Protein abundance in human KMS-34 multiple myeloma cells (rows 1–291 of 4659)

KMS-34 is a human multiple myeloma cell line. The cells were harvested after 22 hours with vehicle, the HSP70 inhibitor JG98 (which this study found to act mainly through mitochondrial HSPA9 rather than the expected cytosolic HSP70s), the proteasome inhibitor bortezomib, the p97/VCP inhibitor CB-5083 or the HSP90 inhibitor 17-DMAG. Whole-cell lysates from every condition are combined here to give a general picture of the line's proteome.

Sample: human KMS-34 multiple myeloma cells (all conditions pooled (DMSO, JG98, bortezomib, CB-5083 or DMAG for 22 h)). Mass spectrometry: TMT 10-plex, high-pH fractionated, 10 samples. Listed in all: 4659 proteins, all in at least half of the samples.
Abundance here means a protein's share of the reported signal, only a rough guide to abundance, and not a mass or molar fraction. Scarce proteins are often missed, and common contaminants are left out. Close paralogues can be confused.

  MYH9 [P35579]; 8700 ppm
  HSPD1 [P10809]; 8300 ppm
  HSP90AB1 [P08238]; 6100 ppm
  GAPDH [P04406]; 5500 ppm
  HSP90B1 [P14625]; 5500 ppm
  VIM [P08670]; 5400 ppm
  HSPA8 [P11142]; 5000 ppm
  HSPA9 [P38646]; 4800 ppm
  NCL [P19338]; 4800 ppm
  AHNAK [Q09666]; 4600 ppm
  ACTG1 [P63261]; 4300 ppm
  ENO1 [P06733]; 4200 ppm
  EEF2 [P13639]; 3700 ppm
  PGK1 [P00558]; 3700 ppm
  PARP1 [P09874]; 3400 ppm
  PKM [P14618]; 3400 ppm
  HSPA5 [P11021]; 3400 ppm
  PLEC [Q15149]; 3200 ppm
  STIP1 [P31948]; 3200 ppm
  PPIA [P62937]; 3200 ppm
  PDIA4 [P13667]; 3100 ppm
  ATP5F1A [P25705]; 3000 ppm
  EEF1A1/EEF1A1P5 [P68104]; 3000 ppm
  PRKDC [P78527]; 3000 ppm
  P4HB [P07237]; 3000 ppm
  CALR [P27797]; 3000 ppm
  SPTAN1 [Q13813]; 3000 ppm
  EPRS1 [P07814]; 3000 ppm
  HNRNPA2B1 [P22626]; 3000 ppm
  HNRNPU [Q00839]; 2800 ppm
  SND1 [Q7KZF4]; 2700 ppm
  TUBA1B [P68363]; 2700 ppm
  MSN [P26038]; 2600 ppm
  HNRNPM [P52272]; 2400 ppm
  VCP [P55072]; 2400 ppm
  HYOU1 [Q9Y4L1]; 2300 ppm
  HNRNPA1 [P09651]; 2300 ppm
  ACTN4 [O43707]; 2300 ppm
  TXNDC5 [Q8NBS9]; 2200 ppm
  TPI1 [P60174]; 2200 ppm
  PA2G4 [Q9UQ80]; 2200 ppm
  ALDOA [P04075]; 2200 ppm
  TLN1 [Q9Y490]; 2200 ppm
  H2BC12/H2BC12L [O60814]; 2200 ppm
  AARS1 [P49588]; 2200 ppm
  MDH2 [P40926]; 2100 ppm
  SPTBN1 [Q01082]; 2100 ppm
  RPL5 [P46777]; 2100 ppm
  DYNC1H1 [Q14204]; 2100 ppm
  SHMT2 [P34897]; 2100 ppm
  TUBB4B [P68371]; 2100 ppm
  LRPPRC [P42704]; 2100 ppm
  HNRNPD [Q14103]; 2100 ppm
  SYNCRIP [O60506]; 2100 ppm
  ATP5F1B [P06576]; 2000 ppm
  CCT8 [P50990]; 2000 ppm
  TKT [P29401]; 2000 ppm
  HSP90AA1 [P07900]; 2000 ppm
  HSPB1 [P04792]; 2000 ppm
  FASN [P49327]; 2000 ppm
  LONP1 [P36776]; 2000 ppm
  LETM1 [O95202]; 1900 ppm
  PTMA [P06454]; 1900 ppm
  TPM4 [P67936]; 1800 ppm
  YWHAZ [P63104]; 1800 ppm
  H4C1 [P62805]; 1800 ppm
  CCT2 [P78371]; 1800 ppm
  YWHAE [P62258]; 1700 ppm
  EZR [P15311]; 1700 ppm
  DDX21 [Q9NR30]; 1700 ppm
  NUMA1 [Q14980]; 1700 ppm
  HSPA1B/HSPA1A [P0DMV9]; 1700 ppm
  DDX17 [Q92841]; 1700 ppm
  EIF3A [Q14152]; 1700 ppm
  ERP29 [P30040]; 1700 ppm
  CFL1 [P23528]; 1600 ppm
  CLTC [Q00610]; 1600 ppm
  TPR [P12270]; 1600 ppm
  CALM1 [P62158]; 1600 ppm
  LDHB [P07195]; 1600 ppm
  PDIA3 [P30101]; 1600 ppm
  NPM1 [P06748]; 1600 ppm
  PHGDH [O43175]; 1600 ppm
  YARS1 [P54577]; 1600 ppm
  ALDH1L2 [Q3SY69]; 1600 ppm
  XRCC6 [P12956]; 1500 ppm
  IQGAP1 [P46940]; 1500 ppm
  CCT3 [P49368]; 1500 ppm
  TAGLN2 [P37802]; 1500 ppm
  RPL3 [P39023]; 1500 ppm
  SFPQ [P23246]; 1500 ppm
  MKI67 [P46013]; 1500 ppm
  LMNB1 [P20700]; 1500 ppm
  UCHL1 [P09936]; 1500 ppm
  PABPC1/PABPC3 [P11940]; 1500 ppm
  LGALS1 [P09382]; 1400 ppm
  PGAM1 [P18669]; 1400 ppm
  CANX [P27824]; 1400 ppm
  UBA1 [P22314]; 1400 ppm
  ILF3 [Q12906]; 1400 ppm
  HSPH1 [Q92598]; 1400 ppm
  GARS1 [P41250]; 1400 ppm
  TMSB4X [P62328]; 1400 ppm
  DHX9 [Q08211]; 1400 ppm
  RPS3A [P61247]; 1400 ppm
  TUFM [P49411]; 1300 ppm
  FKBP4 [Q02790]; 1300 ppm
  EIF4G1 [Q04637]; 1300 ppm
  HADHA [P40939]; 1300 ppm
  ANXA2/ANXA2P2 [P07355]; 1300 ppm
  HNRNPL [P14866]; 1300 ppm
  GPI [P06744]; 1300 ppm
  ACO2 [Q99798]; 1300 ppm
  RPL4 [P36578]; 1300 ppm
  USP14 [P54578]; 1300 ppm
  TOP2A [P11388]; 1300 ppm
  MAP1B [P46821]; 1300 ppm
  TCP1 [P17987]; 1300 ppm
  FH [P07954]; 1300 ppm
  PPA1 [Q15181]; 1300 ppm
  ACAT1 [P24752]; 1300 ppm
  PEBP1 [P30086]; 1300 ppm
  ANXA1 [P04083]; 1300 ppm
  ATP5PD [O75947]; 1300 ppm
  TARS1 [P26639]; 1300 ppm
  PPIB [P23284]; 1300 ppm
  SMC1A [Q14683]; 1200 ppm
  IMPDH2 [P12268]; 1200 ppm
  RPS4X [P62701]; 1200 ppm
  VDAC2 [P45880]; 1200 ppm
  MCM6 [Q14566]; 1200 ppm
  HLA-A [P04439]; 1200 ppm
  RPS6 [P62753]; 1200 ppm
  SSB [P05455]; 1200 ppm
  TOP1 [P11387]; 1200 ppm
  XRCC5 [P13010]; 1200 ppm
  EEF1G [P26641]; 1200 ppm
  FLNA [P21333]; 1200 ppm
  SMC3 [Q9UQE7]; 1200 ppm
  ACLY [P53396]; 1200 ppm
  SMARCA5 [O60264]; 1200 ppm
  NARS1 [O43776]; 1200 ppm
  RANBP2 [P49792]; 1200 ppm
  RPS3 [P23396]; 1200 ppm
  H1-5 [P16401]; 1100 ppm
  RPN1 [P04843]; 1100 ppm
  MCM2 [P49736]; 1100 ppm
  ATP2A2 [P16615]; 1100 ppm
  MCM4 [P33991]; 1100 ppm
  GDI2 [P50395]; 1100 ppm
  IFI16 [Q16666]; 1100 ppm
  MTHFD1 [P11586]; 1100 ppm
  NONO [Q15233]; 1100 ppm
  MCM7 [P33993]; 1100 ppm
  NSD2 [O96028]; 1100 ppm
  HMGB2 [P26583]; 1100 ppm
  DDX5 [P17844]; 1100 ppm
  HNRNPUL2 [Q1KMD3]; 1100 ppm
  RRBP1 [Q9P2E9]; 1100 ppm
  CDV3 [Q9UKY7]; 1100 ppm
  SART3 [Q15020]; 1100 ppm
  FABP5 [Q01469]; 1100 ppm
  PRKCSH [P14314]; 1100 ppm
  PDCD6IP [Q8WUM4]; 1100 ppm
  AK2 [P54819]; 1100 ppm
  TMPO [P42166]; 1100 ppm
  CCT5 [P48643]; 1100 ppm
  RPS12 [P25398]; 1100 ppm
  HDGF [P51858]; 1100 ppm
  IMMT [Q16891]; 1100 ppm
  PSAP [P07602]; 1100 ppm
  SOD1 [P00441]; 1100 ppm
  IGF2BP3 [O00425]; 1100 ppm
  ATIC [P31939]; 1000 ppm
  H3-3A [P84243]; 1000 ppm
  NOP56 [O00567]; 1000 ppm
  BCAP31 [P51572]; 1000 ppm
  LDHA [P00338]; 1000 ppm
  MCM3 [P25205]; 1000 ppm
  EIF5A/EIF5AL1 [P63241]; 1000 ppm
  KIF5B [P33176]; 1000 ppm
  GLUD1/GLUD2 [P00367]; 1000 ppm
  SUB1 [P53999]; 1000 ppm
  MAP4 [P27816]; 1000 ppm
  HNRNPH1 [P31943]; 1000 ppm
  KHSRP [Q92945]; 1000 ppm
  RPL10A [P62906]; 1000 ppm
  SSBP1 [Q04837]; 1000 ppm
  HNRNPK [P61978]; 1000 ppm
  HSPA4 [P34932]; 990 ppm
  CDC37 [Q16543]; 990 ppm
  PRDX1 [Q06830]; 990 ppm
  VDAC1 [P21796]; 980 ppm
  IGF2R [P11717]; 980 ppm
  VARS1 [P26640]; 980 ppm
  HNRNPC [P07910]; 980 ppm
  RPL10 [P27635]; 970 ppm
  ARHGDIB [P52566]; 970 ppm
  NME2 [P22392]; 970 ppm
  SMC4 [Q9NTJ3]; 970 ppm
  CCT7 [Q99832]; 970 ppm
  GANAB [Q14697]; 960 ppm
  PTGES3 [Q15185]; 960 ppm
  PHB2 [Q99623]; 960 ppm
  RPL7 [P18124]; 950 ppm
  YWHAG [P61981]; 950 ppm
  SERBP1 [Q8NC51]; 950 ppm
  LMNB2 [Q03252]; 950 ppm
  TOMM70 [O94826]; 950 ppm
  HNRNPUL1 [Q9BUJ2]; 940 ppm
  SMC2 [O95347]; 940 ppm
  CAP1 [Q01518]; 940 ppm
  ANXA5 [P08758]; 940 ppm
  RPL6 [Q02878]; 940 ppm
  HNRNPF [P52597]; 930 ppm
  GART [P22102]; 930 ppm
  RSL1D1 [O76021]; 930 ppm
  NOLC1 [Q14978]; 930 ppm
  CCT6A [P40227]; 920 ppm
  ASNS [P08243]; 920 ppm
  BAZ1B [Q9UIG0]; 920 ppm
  DDX3X [O00571]; 920 ppm
  TES [Q9UGI8]; 920 ppm
  RUVBL1 [Q9Y265]; 910 ppm
  MTDH [Q86UE4]; 910 ppm
  TRIM28 [Q13263]; 910 ppm
  MATR3 [P43243]; 900 ppm
  RPSA [P08865]; 900 ppm
  RPLP2 [P05387]; 900 ppm
  TCEA1 [P23193]; 900 ppm
  HSPE1 [P61604]; 890 ppm
  CKAP5 [Q14008]; 890 ppm
  IARS1 [P41252]; 890 ppm
  KPNB1 [Q14974]; 890 ppm
  STMN1 [P16949]; 890 ppm
  OXR1 [Q8N573]; 880 ppm
  AIFM1 [O95831]; 870 ppm
  EIF2S2 [P20042]; 870 ppm
  PSMC3 [P17980]; 870 ppm
  CBX3 [Q13185]; 870 ppm
  GCN1 [Q92616]; 870 ppm
  NOP58 [Q9Y2X3]; 870 ppm
  PSIP1 [O75475]; 860 ppm
  PRPF8 [Q6P2Q9]; 860 ppm
  ANXA6 [P08133]; 860 ppm
  CACYBP [Q9HB71]; 860 ppm
  HMGB1/HMGB1P1 [P09429]; 860 ppm
  TPD52 [P55327]; 860 ppm
  ECHS1 [P30084]; 850 ppm
  DLD [P09622]; 850 ppm
  FKBP5 [Q13451]; 850 ppm
  CALU [O43852]; 850 ppm
  GOT2 [P00505]; 850 ppm
  MANF [P55145]; 840 ppm
  RPS5 [P46782]; 840 ppm
  PFN1 [P07737]; 830 ppm
  H2AX [P16104]; 830 ppm
  CCT4 [P50991]; 830 ppm
  SDHA [P31040]; 830 ppm
  MCM5 [P33992]; 820 ppm
  PDIA6 [Q15084]; 820 ppm
  EIF4B [P23588]; 820 ppm
  SLC3A2 [P08195]; 820 ppm
  RBMX [P38159]; 820 ppm
  TRAP1 [Q12931]; 820 ppm
  RPS2 [P15880]; 810 ppm
  HSPA6 [P17066]; 810 ppm
  H2AC18/H2AC14/H2AC12/… [Q6FI13]; 810 ppm
  LAP3 [P28838]; 810 ppm
  NNT [Q13423]; 810 ppm
  CAND1 [Q86VP6]; 800 ppm
  PCBP1 [Q15365]; 800 ppm
  TBCA [O75347]; 800 ppm
  H1-3 [P16402]; 800 ppm
  OPA1 [O60313]; 800 ppm
  AHCY [P23526]; 790 ppm
  ETFA [P13804]; 790 ppm
  SRSF1 [Q07955]; 790 ppm
  TXN [P10599]; 790 ppm
  SLC25A6 [P12236]; 790 ppm
  RPL28 [P46779]; 790 ppm
  SUCLG2 [Q96I99]; 780 ppm
  CKAP4 [Q07065]; 780 ppm
  EIF4A1 [P60842]; 780 ppm
  GFM1 [Q96RP9]; 780 ppm
  RPL30 [P62888]; 770 ppm
  CHD4 [Q14839]; 770 ppm
  THRAP3 [Q9Y2W1]; 770 ppm
  SAFB [Q15424]; 770 ppm
  RPS11 [P62280]; 770 ppm
  HNRNPA3 [P51991]; 760 ppm

In this line, myosin-9 and the mitochondrial chaperonin HSP60 are the most abundant proteins, with vimentin and mitochondrial HSPA9 also ranking high. Secretory-pathway chaperones such as endoplasmin, BiP, calreticulin and protein disulfide-isomerases are well represented, consistent with a plasma-cell origin.